Amine oxidase (LOC100520329) in Sus scrofa

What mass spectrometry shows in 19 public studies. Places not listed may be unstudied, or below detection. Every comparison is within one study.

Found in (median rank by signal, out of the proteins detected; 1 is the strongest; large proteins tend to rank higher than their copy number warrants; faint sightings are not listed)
breast; #32 of 2200 (1 study)
artery; #55 of 2100 (1 study)
fermented sausage (Sus scrofa with Lactococcus lactis); #240 of 1900 (1 study)
heart; #320 of 2400 (1 study)
lung upper lobe; #390 of 2900 (1 study)
lung lower lobe; #440 of 3200 (1 study)
jejunum (Sus scrofa domesticus with Porcine epidemic diarrhea virus); #280 of 1300 (1 study)
blood serum; #140 of 320 (1 study)
lung; #650 of 4600 (1 study)
jejunum; #380 of 1300 (1 study)
lung; #690 of 4200 (2 studies, 430 to 950)
heart; #460 of 1400 (1 study)
endometrium; #960 of 5100 (1 study)
heart left ventricle; #820 of 2400 (2 studies, 800 to 840)
proximal colon; #1000 of 3500 (1 study)
liver; #1500 of 5600 (1 study)
distal colon; #1400 of 3200 (1 study)
cecum; #1500 of 3500 (1 study)
kidney; #1700 of 3300 (1 study)
stomach pylorus; #1700 of 3000 (1 study)
ileum; #1900 of 3300 (1 study)
pancreas; #3700 of 6000 (1 study)
pituitary gland; #4400 of 6400 (1 study)

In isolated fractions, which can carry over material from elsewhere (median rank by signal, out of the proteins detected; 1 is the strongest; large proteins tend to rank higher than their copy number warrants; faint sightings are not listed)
artery, decellularized extracellular matrix; #76 of 2400 (1 study)
gastric parietal cells, tubulovesicles; #120 of 2400 (1 study)
breast, decellularized extracellular matrix; #96 of 1300 (1 study)
gastric parietal cells, stimulation-associated vesicles; #140 of 2400 (1 study)